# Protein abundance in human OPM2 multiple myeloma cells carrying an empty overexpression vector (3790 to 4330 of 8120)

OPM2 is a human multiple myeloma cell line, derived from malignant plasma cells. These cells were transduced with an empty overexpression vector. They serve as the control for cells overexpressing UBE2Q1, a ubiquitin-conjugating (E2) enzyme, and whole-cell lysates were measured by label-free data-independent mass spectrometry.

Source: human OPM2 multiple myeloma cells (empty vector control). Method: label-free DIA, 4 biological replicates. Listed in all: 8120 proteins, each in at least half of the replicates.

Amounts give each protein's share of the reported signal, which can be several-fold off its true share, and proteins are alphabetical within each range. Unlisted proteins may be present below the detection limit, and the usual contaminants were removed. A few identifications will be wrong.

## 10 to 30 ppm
4-aminobutyrate aminotransferase, mitochondrial (ABAT); Multidrug resistance-associated protein 1 (ABCC1); Phosphatidylserine lipase ABHD16A (ABHD16A); Acyl-CoA-binding domain-containing protein 7 (ACBD7); Acetyl-coenzyme A synthetase 2-like, mitochondrial (ACSS1); Actin-related protein 6 (ACTR6); Disintegrin and metalloproteinase domain-containing protein 10 (ADAM10); ATPase family gene 2 protein homolog B (AFG2B); Aftiphilin (AFTPH); Glycogen debranching enzyme (AGL).
1-acyl-sn-glycerol-3-phosphate acyltransferase alpha (AGPAT1); Microtubule organization protein AKNA (AKNA); Aldo-keto reductase family 1 member B10 (AKR1B10); Cytosolic 10-formyltetrahydrofolate dehydrogenase (ALDH1L1); Aldehyde dehydrogenase, mitochondrial (ALDH2); Chitobiosyldiphosphodolichol beta-mannosyltransferase (ALG1); Anaphase-promoting complex subunit 1 (ANAPC1); Ankyrin repeat and KH domain-containing protein 1 (ANKHD1); Ankyrin repeat domain-containing protein 16 (ANKRD16); Anillin (ANLN).
Amyloid beta A4 precursor protein-binding family B member 1-interacting protein (APBB1IP); Adenomatous polyposis coli protein (APC); Amyloid-beta precursor protein (APP); Cotranscriptional regulator ARB2A (ARB2A); Rho guanine nucleotide exchange factor 18 (ARHGEF18); Rho guanine nucleotide exchange factor 6 (ARHGEF6); E3 ubiquitin-protein ligase ARIH2 (ARIH2); Aryl hydrocarbon receptor nuclear translocator (ARNT); Autophagy-related protein 2 homolog B (ATG2B); Cysteine protease ATG4B (ATG4B).
Ubiquitin-like modifier-activating enzyme ATG7 (ATG7); Atlastin-2 (ATL2); Phospholipid-transporting ATPase IF (ATP11B); Calcium-transporting ATPase type 2C member 1 (ATP2C1); V-type proton ATPase subunit S1 (ATP6AP1); ATP synthase mitochondrial F1 complex assembly factor 1 (ATPAF1); Ataxin-2 (ATXN2); Galactosylgalactosylxylosylprotein 3-beta-glucuronosyltransferase 3 (B3GAT3); BAG family molecular chaperone regulator 2 (BAG2); Brain acid soluble protein 1 (BASP1).
BCAS3 microtubule associated cell migration factor (BCAS3); Apoptosis regulator Bcl-2 (BCL2); B-cell CLL/lymphoma 7 protein family member A (BCL7A); BCL-6 corepressor (BCOR); Breakpoint cluster region protein (BCR); Class E basic helix-loop-helix protein 40 (BHLHE40); Biogenesis of lysosome-related organelles complex 1 subunit 4 (BLOC1S4); BolA-like protein 1 (BOLA1); BolA-like protein 3 (BOLA3); BLOC-1-related complex subunit 6 (BORCS6).
Serine hydrolase BPHL (BPHL); Serine/threonine-protein kinase B-raf (BRAF); BRCA1-associated protein (BRAP); Protein BTG1 (BTG1); Butyrophilin subfamily 3 member A2 (BTN3A2); Uncharacterized protein C1orf50 (C1orf50); Caspase-2 (CASP2); E3 ubiquitin-protein ligase CBL-B (CBLB); Coiled-coil and C2 domain-containing protein 1B (CC2D1B); Coiled-coil domain-containing protein 102A (CCDC102A).
Mitochondrial potassium channel (CCDC51); Vacuolar fusion protein CCZ1 homolog B (CCZ1B/CCZ1); CD63 antigen (CD63); Cell division cycle protein 23 homolog (CDC23); Cell division control protein 45 homolog (CDC45); Sororin (CDCA5); Cadherin-2 (CDH2); CDK5 regulatory subunit-associated protein 2 (CDK5RAP2); Threonylcarbamoyladenosine tRNA methylthiotransferase (CDKAL1); CDKN2AIP N-terminal-like protein (CDKN2AIPNL).
Centromere protein F (CENPF); Centromere protein P (CENPP); Centrosomal protein of 192 kDa (CEP192); Cofilin-2 (CFL2); Cyclic GMP-AMP synthase (CGAS); Chromatin assembly factor 1 subunit B (CHAF1B); Mitochondrial intermembrane space import and assembly protein 40 (CHCHD4); Chromodomain-helicase-DNA-binding protein 1 (CHD1); Chromodomain-helicase-DNA-binding protein 2 (CHD2); Serine/threonine-protein kinase Chk1 (CHEK1).
Chromosome transmission fidelity protein 18 homolog (CHTF18); Cytosolic iron-sulfur assembly component 3 (CIAO3); Chloride channel CLIC-like protein 1 (CLCC1); Leukocyte cell-derived chemotaxin 1 (CNMD); Cytochrome c oxidase assembly factor 3 homolog, mitochondrial (COA3); Conserved oligomeric Golgi complex subunit 6 (COG6); Collagen alpha-1(VI) chain (COL6A1); COMM domain-containing protein 10 (COMMD10); COMM domain-containing protein 4 (COMMD4); COMM domain-containing protein 5 (COMMD5).
Adapter molecule crk (CRK); Di-N-acetylchitobiase (CTBS); Pro-cathepsin H (CTSH); Homeobox protein cut-like 1 (CUX1); Pre-mRNA-splicing factor CWC25 homolog (CWC25); Uncharacterized protein CXorf38 (CXorf38); CXXC-type zinc finger protein 1 (CXXC1); Cytoplasmic FMR1-interacting protein 1 (CYFIP1); Cytohesin-interacting protein (CYTIP); Dolichyl-diphosphooligosaccharide--protein glycosyltransferase subunit DAD1 (DAD1).
DDB1- and CUL4-associated factor 11 (DCAF11); Triacylglycerol hydrolase DDHD2 (DDHD2); Probable ATP-dependent RNA helicase DDX52 (DDX52); ATP-dependent RNA helicase DDX55 (DDX55); C-myc promoter-binding protein (DENND4A); DENN domain-containing protein 4C (DENND4C); ATP-dependent RNA helicase DHX29 (DHX29); ATP-dependent DNA/RNA helicase DHX36 (DHX36); Protein diaphanous homolog 2 (DIAPH2); Disco-interacting protein 2 homolog B (DIP2B).
Exosome complex exonuclease RRP44 (DIS3); DNA replication ATP-dependent helicase/nuclease DNA2 (DNA2); Dynein axonemal heavy chain 8 (DNAH8); DnaJ homolog subfamily C member 21 (DNAJC21); Deoxynucleotidyltransferase terminal-interacting protein 1 (DNTTIP1); Deoxyhypusine hydroxylase (DOHH); 2-(3-amino-3-carboxypropyl)histidine synthase subunit 2 (DPH2); Dual serine/threonine and tyrosine protein kinase (DSTYK); tRNA-dihydrouridine(16/17) synthase [NAD(P)(+)]-like (DUS1L); Dynein light chain Tctex-type 3 (DYNLT3).
Elongation factor-like GTPase 1 (EFL1); Etoposide-induced protein 2.4 homolog (EI24); ELMO domain-containing protein 2 (ELMOD2); E1A-binding protein p400 (EP400); Erbin (ERBIN); DNA repair endonuclease XPF (ERCC4); Endoplasmic reticulum lectin 1 (ERLEC1); Splicing factor ESS-2 homolog (ESS2); Extended synaptotagmin-2 (ESYT2); Protein EURL homolog (EURL).
Ena/VASP-like protein (EVL); Exocyst complex component 7 (EXOC7); 40-kDa huntingtin-associated protein (F8A1); FAS-associated factor 1 (FAF1); Serine protease FAM111B (FAM111B); Constitutive coactivator of peroxisome proliferator-activated receptor gamma (FAM120B); Soluble lamin-associated protein of 75 kDa (FAM169A); Protein FAM210A (FAM210A); FAST kinase domain-containing protein 5, mitochondrial (FASTKD5); F-box/LRR-repeat protein 12 (FBXL12).
rRNA-processing protein FCF1 homolog (FCF1); F-BAR domain only protein 1 (FCHO1); Tyrosine-protein kinase Fer (FER); Fermitin family homolog 1 (FERMT1); FGFR1 oncogene partner 2 (FGFR1OP2); Bis(5'-adenosyl)-triphosphatase (FHIT); Acidic fibroblast growth factor intracellular-binding protein (FIBP); Polyphosphoinositide phosphatase (FIG4); Peptidyl-prolyl cis-trans isomerase FKBP7 (FKBP7); Protein FMC1 homolog (FMC1).
Formin-binding protein 1 (FNBP1); Fibronectin type III domain-containing protein 3B (FNDC3B); Folliculin-interacting protein 1 (FNIP1); Protein farnesyltransferase/geranylgeranyltransferase type-1 subunit alpha (FNTA); Forkhead box protein K2 (FOXK2); Forkhead box protein O3 (FOXO3); FERM domain-containing protein 8 (FRMD8); Ferritin heavy chain (FTH1); tRNA (cytidine(32)/guanosine(34)-2'-O)-methyltransferase (FTSJ1); FUN14 domain-containing protein 2 (FUNDC2).
Alpha-(1,6)-fucosyltransferase (FUT8); RNA-binding protein FXR2 (FXR2); Large ribosomal subunit protein mL64 (GADD45GIP1); Galactose-1-phosphate uridylyltransferase (GALT); Guanylate-binding protein 2 (GBP2); Gem-associated protein 2 (GEMIN2); Glycerol kinase (GK); Geminin (GMNN); GMP reductase 2 (GMPR2); Bifunctional UDP-N-acetylglucosamine 2-epimerase/N-acetylmannosamine kinase (GNE).
Guanine nucleotide-binding protein-like 3-like protein (GNL3L); N-acetylglucosamine-1-phosphotransferase subunit gamma (GNPTG); Golgi integral membrane protein 4 (GOLIM4); GON-4-like protein (GON4L); Golgi pH regulator A (GPR89A/GPR89B); Alanine aminotransferase 2 (GPT2); Glutathione peroxidase 3 (GPX3); G protein-coupled receptor kinase 6 (GRK6); Gasdermin-D (GSDMD); Maleylacetoacetate isomerase (GSTZ1).
Factor VII-activating protease (HABP2); Very-long-chain (3R)-3-hydroxyacyl-CoA dehydratase 3 (HACD3); HCLS1-associated protein X-1 (HAX1); Histone deacetylase 3 (HDAC3); HEAT repeat-containing protein 5B (HEATR5B); E3 ubiquitin-protein ligase HECTD1 (HECTD1); HMG domain-containing protein 4 (HMGXB4); Homeobox and leucine zipper protein Homez (HOMEZ); BLOC-2 complex member HPS3 (HPS3); BLOC-2 complex member HPS6 (HPS6).
Heat shock factor protein 1 (HSF1); Putative heat shock protein HSP 90-alpha A4 (HSP90AA4P); Voltage-gated hydrogen channel 1 (HVCN1); Little elongation complex subunit 1 (ICE1); Interferon-induced 35 kDa protein (IFI35); Intraflagellar transport protein 25 homolog (IFT25); IGF-like family receptor 1 (IGFLR1); Pro-interleukin-16 (IL16); Interleukin-32 (IL32); Scaffold protein ILK (ILK).
Integrator complex subunit 1 (INTS1); Integrator complex subunit 10 (INTS10); Integrator complex subunit 11 (INTS11); Integrator complex subunit 12 (INTS12); Integrator complex subunit 7 (INTS7); Integrator complex subunit 8 (INTS8); Integrator complex subunit 9 (INTS9); Importin-11 (IPO11); Importin-8 (IPO8); Integrin beta-5 (ITGB5).
Transcription factor JunB (JUNB); Junction plakoglobin (JUP); Histone acetyltransferase KAT8 (KAT8); E3 ubiquitin-protein ligase KCMF1 (KCMF1); BTB/POZ domain-containing adapter for CUL3-mediated RhoA degradation protein 3 (KCTD10); BTB/POZ domain-containing protein KCTD3 (KCTD3); Lysine-specific demethylase 5C (KDM5C); Uncharacterized protein KIAA1143 (KIAA1143); Kinesin-like protein KIF1B (KIF1B); Kinetochore-associated protein 1 (KNTC1).
KRR1 small subunit processome component homolog (KRR1); L-2-hydroxyglutarate dehydrogenase, mitochondrial (L2HGDH); La-related protein 4 (LARP4); Lymphocyte cytosolic protein 2 (LCP2); Lipid droplet-associated hydrolase (LDAH); Low density lipoprotein receptor adapter protein 1 (LDLRAP1); Leukocyte receptor cluster member 8 (LENG8); Galectin-related protein (LGALSL); Leukocyte immunoglobulin-like receptor subfamily B member 4 (LILRB4); LIM domain and actin-binding protein 1 (LIMA1).
VIP36-like protein (LMAN2L); G-protein coupled receptor-associated protein LMBRD2 (LMBRD2); Leucine-rich repeat and calponin homology domain-containing protein 1 (LRCH1); Alpha-2-macroglobulin receptor-associated protein (LRPAP1); Leucine-rich repeat-containing protein 57 (LRRC57); Putative RNA-binding protein Luc7-like 1 (LUC7L); Complex III assembly factor LYRM7 (LYRM7); Melanoma-associated antigen 1 (MAGEA1); Alpha-mannosidase 2 (MAN2A1); Lysosomal alpha-mannosidase (MAN2B1).
Glycoprotein endo-alpha-1,2-mannosidase (MANEA); Dual specificity mitogen-activated protein kinase kinase 4 (MAP2K4); Mitogen-activated protein kinase 8 (MAPK8); Microtubule-associated protein RP/EB family member 2 (MAPRE2); MAP/microtubule affinity-regulating kinase 3 (MARK3); Methionine--tRNA ligase, mitochondrial (MARS2); MAU2 chromatid cohesion factor homolog (MAU2); Myoglobin (MB); Methyl-CpG-binding domain protein 1 (MBD1); Germinal-center associated nuclear protein (MCM3AP).
Magnesium-dependent phosphatase 1 (MDP1); Chromatin modification-related protein MEAF6 (MEAF6); Mediator of RNA polymerase II transcription subunit 11 (MED11); Mediator of RNA polymerase II transcription subunit 13-like (MED13L); Mediator of RNA polymerase II transcription subunit 18 (MED18); Mediator of RNA polymerase II transcription subunit 24 (MED24); Mitochondrial fission factor (MFF); Mitofusin-2 (MFN2); Melanoma inhibitory activity protein 2 (MIA2); Mitotic deacetylase-associated SANT domain protein (MIDEAS).
Migration and invasion enhancer 1 (MIEN1); Mitochondrial intermediate peptidase (MIPEP); E3 ubiquitin-protein ligase makorin-2 (MKRN2); MOB kinase activator 3A (MOB3A); Mannose-P-dolichol utilization defect 1 protein (MPDU1); Large ribosomal subunit protein uL13m (MRPL13); Large ribosomal subunit protein uL14m (MRPL14); Large ribosomal subunit protein mL42 (MRPL42); Large ribosomal subunit protein mL48 (MRPL48); Small ribosomal subunit protein uS12m (MRPS12).
Small ribosomal subunit protein uS15m (MRPS15); Small ribosomal subunit protein uS2m (MRPS2); Small ribosomal subunit protein mS27 (MRPS27); DNA mismatch repair protein Msh3 (MSH3); MSL complex subunit 3 (MSL3); Methionine-R-sulfoxide reductase B2, mitochondrial (MSRB2); Metallothionein-1X (MT1X); Mitochondrial fission process protein 1 (MTFP1); Mitochondrial fission regulator 1-like (MTFR1L); Translation initiation factor IF-2, mitochondrial (MTIF2).
Myotubularin-related protein 12 (MTMR12); Phosphatidylinositol-3,5-bisphosphate 3-phosphatase MTMR14 (MTMR14); Phosphatidylinositol-3,5-bisphosphate 3-phosphatase MTMR6 (MTMR6); Myeloid differentiation primary response protein MyD88 (MYD88); Unconventional myosin-XIX (MYO19); Unconventional myosin-Ic (MYO1C); Deubiquitinase MYSM1 (MYSM1); NGFI-A-binding protein 2 (NAB2); Alpha-N-acetylgalactosaminidase (NAGA); Alpha-N-acetylglucosaminidase (NAGLU).
NBAS subunit of NRZ tethering complex (NBAS); Nck-associated protein 1-like (NCKAP1L); Nucleoporin NDC1 (NDC1); NADH dehydrogenase [ubiquinone] flavoprotein 3, mitochondrial (NDUFV3); Ribosome quality control complex subunit NEMF (NEMF); Sialidase-1 (NEU1); Nuclear factor of activated T-cells, cytoplasmic 1 (NFATC1); NF-kappa-B inhibitor alpha (NFKBIA); NF-kappa-B inhibitor epsilon (NFKBIE); Neugrin (NGRN).
Non-homologous end-joining factor 1 (NHEJ1); NF-kappa-B inhibitor-interacting Ras-like protein 2 (NKIRAS2); Cytosolic purine 5'-nucleotidase (NT5C2); NEDD8 ultimate buster 1 (NUB1); Diphosphoinositol polyphosphate phosphohydrolase 3-beta (NUDT11); ADP-ribose pyrophosphatase, mitochondrial (NUDT9); Nuclear valosin-containing protein-like (NVL); Optic atrophy 3 protein (OPA3); Mitochondrial inner membrane protein OXA1L (OXA1L); Oxidoreductase NAD-binding domain-containing protein 1 (OXNAD1).
Mitochondrial import inner membrane translocase subunit TIM16 (PAM16); 4'-phosphopantetheine phosphatase (PANK4); PAS domain-containing serine/threonine-protein kinase (PASK); Pre-B-cell leukemia transcription factor-interacting protein 1 (PBXIP1); Pre-mRNA cleavage complex 2 protein Pcf11 (PCF11); Prenylcysteine oxidase 1-like (PCYOX1L); Phosducin-like protein (PDCL); High affinity 3',5'-cyclic-AMP phosphodiesterase 7A (PDE7A); Protein disulfide-isomerase A2 (PDIA2); PDZ and LIM domain protein 7 (PDLIM7).
3-phosphoinositide-dependent protein kinase 1 (PDPK1); p53 and DNA damage-regulated protein 1 (PDRG1); Retrotransposon-derived protein PEG10 (PEG10); Geranylgeranyl transferase type-1 subunit beta (PGGT1B); Pyroglutamyl-peptidase 1 (PGPEP1); Polyhomeotic-like protein 3 (PHC3); PHD finger protein 10 (PHF10); PHD finger protein 19 (PHF19); Histone lysine demethylase PHF8 (PHF8); PH-interacting protein (PHIP).
PHD and RING finger domain-containing protein 1 (PHRF1); 5-phosphohydroxy-L-lysine phospho-lyase (PHYKPL); Phosphatidylinositol 4-kinase beta (PI4KB); E3 SUMO-protein ligase PIAS4 (PIAS4); Piezo-type mechanosensitive ion channel component 1 (PIEZO1); Phosphatidylinositol 4-phosphate 3-kinase C2 domain-containing subunit alpha (PIK3C2A); Phosphatidylinositol 4-phosphate 5-kinase type-1 gamma (PIP5K1C); PITH domain-containing protein 1 (PITHD1); 1-phosphatidylinositol 4,5-bisphosphate phosphodiesterase beta-3 (PLCB3); 1-phosphatidylinositol 4,5-bisphosphate phosphodiesterase gamma-2 (PLCG2).
Inactive phospholipase C-like protein 2 (PLCL2); Pleckstrin homology domain-containing family O member 2 (PLEKHO2); Serine/threonine-protein kinase PLK1 (PLK1); Polyamine-modulated factor 1 (PMF1); Arginine/serine-rich protein PNISR (PNISR); Pogo transposable element with KRAB domain (POGK); DNA polymerase epsilon subunit 4 (POLE4); DNA polymerase subunit gamma-2 (POLG2); DNA-directed RNA polymerase III subunit RPC2 (POLR3B); Ribonuclease P protein subunit p29 (POP4).
Ribonuclease P protein subunit p20 (POP7); POTE ankyrin domain family member J (POTEJ); Liprin-beta-1 (PPFIBP1); RING-type E3 ubiquitin-protein ligase PPIL2 (PPIL2); Protein phosphatase 1 regulatory subunit 21 (PPP1R21); Neurabin-2 (PPP1R9B); Serine/threonine-protein phosphatase 2A 56 kDa regulatory subunit gamma isoform (PPP2R5C); Serine/threonine-protein phosphatase 2B catalytic subunit beta isoform (PPP3CB); Serine/threonine-protein phosphatase 2B catalytic subunit gamma isoform (PPP3CC); Serine/threonine-protein phosphatase 4 regulatory subunit 3B (PPP4R3B).
Protein regulator of cytokinesis 1 (PRC1); 5'-AMP-activated protein kinase subunit beta-1 (PRKAB1); Serine/threonine-protein kinase D3 (PRKD3); Protein arginine N-methyltransferase 3 (PRMT3); Pre-mRNA-splicing factor 18 (PRPF18); PH and SEC7 domain-containing protein 4 (PSD4); Proteasome assembly chaperone 2 (PSMG2); Proteasome assembly chaperone 4 (PSMG4); Parathymosin (PTMS); Tyrosine-protein phosphatase non-receptor type 1 (PTPN1).
Receptor-type tyrosine-protein phosphatase gamma (PTPRG); Pseudouridine-5'-phosphatase (PUDP); Pumilio homolog 2 (PUM2); Paxillin (PXN); Pyridine nucleotide-disulfide oxidoreductase domain-containing protein 1 (PYROXD1); Sulfhydryl oxidase 2 (QSOX2); Rab11 family-interacting protein 1 (RAB11FIP1); Ras-related protein Rab-22A (RAB22A); Ras-related protein Rab-4B (RAB4B); Ras-related protein Rab-5A (RAB5A).
GEL complex subunit OPTI (RAB5IF); Prenylated Rab acceptor protein 1 (RABAC1); Rab5 GDP/GTP exchange factor (RABGEF1); Rac GTPase-activating protein 1 (RACGAP1); RAF proto-oncogene serine/threonine-protein kinase (RAF1); Rap guanine nucleotide exchange factor 6 (RAPGEF6); Ribonucleoprotein PTB-binding 2 (RAVER2); Probable RNA-binding protein 19 (RBM19); RNA-binding protein 28 (RBM28); RNA-binding protein 4B (RBM4B).
ATP-dependent DNA helicase Q5 (RECQL5); Receptor expression-enhancing protein 4 (REEP4); Proto-oncogene c-Rel (REL); RalBP1-associated Eps domain-containing protein 1 (REPS1); Protein RER1 (RER1); Reticulophagy regulator 3 (RETREG3); MHC class II regulatory factor RFX1 (RFX1); Regulator of G-protein signaling 10 (RGS10); RAB7A-interacting MON1-CCZ1 complex subunit 1 (RIMOC1); Serine/threonine-protein kinase RIO1 (RIOK1).
Reactive oxygen species modulator 1 (ROMO1); Ribonuclease P protein subunit p25-like protein (RPP25L); Ribonuclease P protein subunit p38 (RPP38); Ribonuclease P protein subunit p40 (RPP40); Mitochondrial mRNA pseudouridine synthase RPUSD3 (RPUSD3); Ribosomal RNA-processing protein 7 homolog A (RRP7A); Run domain Beclin-1-interacting and cysteine-rich domain-containing protein (RUBCN); Protein S100-A6 (S100A6); Sterile alpha motif domain-containing protein 1 (SAMD1); SAM domain-containing protein SAMSN-1 (SAMSN1).
Secretory carrier-associated membrane protein 2 (SCAMP2); Succinate dehydrogenase assembly factor 4, mitochondrial (SDHAF4); Protein transport protein Sec61 subunit gamma (SEC61G); Protein sel-1 homolog 1 (SEL1L); Selenide, water dikinase 2 (SEPHS2); Septin-8 (SEPTIN8); Neuroserpin (SERPINI1); Histone-lysine N-methyltransferase SETD2 (SETD2); Histone-lysine N-methyltransferase SETDB1 (SETDB1); Histone-lysine N-methyltransferase SETMAR (SETMAR).
Leucine-rich repeat protein SHOC-2 (SHOC2); Monocarboxylate transporter 1 (SLC16A1); Electrogenic aspartate/glutamate antiporter SLC25A12, mitochondrial (SLC25A12); Solute carrier family 35 member E1 (SLC35E1); Zinc transporter ZIP10 (SLC39A10); High affinity cationic amino acid transporter 1 (SLC7A1); Structure-specific endonuclease subunit SLX4 (SLX4); Ribosome biogenesis protein SLX9 homolog (SLX9); SWI/SNF-related matrix-associated actin-dependent regulator of chromatin subfamily A containing DEAD/H box 1 (SMARCAD1); Structural maintenance of chromosomes protein 5 (SMC5).
Structural maintenance of chromosomes protein 6 (SMC6); Telomerase-binding protein EST1A (SMG6); Protein-lysine N-trimethyltransferase SMYD5 (SMYD5); Sorting nexin-29 (SNX29); Sclerostin domain-containing protein 1 (SOSTDC1); Spermatogenesis-associated serine-rich protein 2 (SPATS2); Maspardin (SPG21); Spindlin-1 (SPIN1); SPRY domain-containing protein 4 (SPRYD4); Helicase SRCAP (SRCAP).
SLIT-ROBO Rho GTPase-activating protein 2 (SRGAP2); Signal transducer and activator of transcription 2 (STAT2); Stomatin (STOM); Striatin-4 (STRN4); Syntaxin-17 (STX17); Syntaxin-5 (STX5); Sin3 histone deacetylase corepressor complex component SDS3 (SUDS3); SURP and G-patch domain-containing protein 1 (SUGP1); Transcription initiation protein SPT3 homolog (SUPT3H); STAGA complex 65 subunit gamma (SUPT7L).
Nesprin-2 (SYNE2); Nesprin-3 (SYNE3); Synergin gamma (SYNRG); Transcription initiation factor TFIID subunit 10 (TAF10); Transcription initiation factor TFIID subunit 4 (TAF4); Transcription initiation factor TFIID subunit 6 (TAF6); Transcription initiation factor TFIID subunit 7 (TAF7); Phosphatidate cytidylyltransferase, mitochondrial (TAMM41); Serine/threonine-protein kinase TAO3 (TAOK3); Tax1-binding protein 3 (TAX1BP3).
TBC1 domain family member 10B (TBC1D10B); TBC1 domain family member 13 (TBC1D13); TBC1 domain family member 22A (TBC1D22A); TBC1 domain family member 23 (TBC1D23); TBC1 domain family member 4 (TBC1D4); Serine/threonine-protein kinase TBK1 (TBK1); TRPM8 channel-associated factor 2 (TCAF2); Transcription elongation factor A protein-like 4 (TCEAL4); Transcription factor 20 (TCF20); Ribosome quality control complex subunit TCF25 (TCF25).
T-complex protein 11-like protein 1 (TCP11L1); Telomere length regulation protein TEL2 homolog (TELO2); Dimethyladenosine transferase 2, mitochondrial (TFB2M); Transcription factor Dp-1 (TFDP1); Transforming growth factor-beta receptor-associated protein 1 (TGFBRAP1); Protein THEM6 (THEM6); Probable tRNA(His) guanylyltransferase (THG1L); Mitochondrial import inner membrane translocase subunit Tim10 B (TIMM10B); Mitochondrial import inner membrane translocase subunit Tim21 (TIMM21); Mitochondrial import inner membrane translocase subunit Tim22 (TIMM22).
Complex I assembly factor TMEM126B, mitochondrial (TMEM126B); TOM1-like protein 2 (TOM1L2); Mitochondrial import receptor subunit TOM5 homolog (TOMM5); DNA topoisomerase 3-beta-1 (TOP3B); Apoptosis-stimulating of p53 protein 2 (TP53BP2); TRAF-type zinc finger domain-containing protein 1 (TRAFD1); Trafficking protein particle complex subunit 11 (TRAPPC11); Trafficking protein particle complex subunit 13 (TRAPPC13); Trafficking protein particle complex subunit 6B (TRAPPC6B); E3 ubiquitin-protein ligase TRIM21 (TRIM21).
Tripartite motif-containing protein 26 (TRIM26); Zinc finger protein RFP (TRIM27); Thyroid receptor-interacting protein 11 (TRIP11); tRNA (guanine(37)-N(1))-methyltransferase (TRMT5); tRNA-splicing endonuclease subunit Sen34 (TSEN34); Tetratricopeptide repeat protein 12 (TTC12); Tetratricopeptide repeat protein 5 (TTC5); Tetratricopeptide repeat protein 9C (TTC9C); Tubulin polyglutamylase TTLL5 (TTLL5); Tubulin beta-1 chain (TUBB1).
Tubulin beta-2B chain (TUBB2B); Tubulin beta-3 chain (TUBB3); Gamma-tubulin complex component 4 (TUBGCP4); Speckle targeted PIP5K1A-regulated poly(A) polymerase (TUT1); Terminal uridylyltransferase 7 (TUT7); Thioredoxin-interacting protein (TXNIP); Thioredoxin-like protein 4A (TXNL4A); E3 ubiquitin-protein ligase UHRF1 (UHRF1); E3 ubiquitin-protein ligase UHRF2 (UHRF2); Protein unc-119 homolog B (UNC119B).
Regulator of nonsense transcripts 3B (UPF3B); Cytochrome b-c1 complex subunit 9 (UQCR10); Up-regulator of cell proliferation (URGCP); Upstream stimulatory factor 2 (USF2); Ubiquitin carboxyl-terminal hydrolase 48 (USP48); Small subunit processome component 20 homolog (UTP20); Vitamin K epoxide reductase complex subunit 1-like protein 1 (VKORC1L1); Vacuolar protein sorting-associated protein 51 homolog (VPS51); Wings apart-like protein homolog (WAPL); Putative WAS protein family homolog 3 (WASH3P/WASH2P).
WASH complex subunit 2A (WASHC2A); WD repeat and FYVE domain-containing protein 1 (WDFY1); WD repeat-containing protein 11 (WDR11); WD repeat-containing protein 3 (WDR3); WD repeat-containing protein 7 (WDR7); WD repeat-containing protein 81 (WDR81); WD repeat-containing protein 89 (WDR89); WD repeat-containing protein 91 (WDR91); E3 ubiquitin-protein ligase XIAP (XIAP); Tyrosine--tRNA ligase, mitochondrial (YARS2).
Synaptobrevin homolog YKT6 (YKT6); ATP-dependent zinc metalloprotease YME1L1 (YME1L1); Palmitoyltransferase ZDHHC13 (ZDHHC13); Palmitoyltransferase ZDHHC5 (ZDHHC5); Zinc finger protein 64 (ZFP64); E3 ubiquitin-protein ligase ZFP91 (ZFP91); Abscission/NoCut checkpoint regulator (ZFYVE19); Zinc finger MYM-type protein 3 (ZMYM3); Zinc finger protein 217 (ZNF217); Zinc finger protein 281 (ZNF281).
Zinc finger protein 512B (ZNF512B).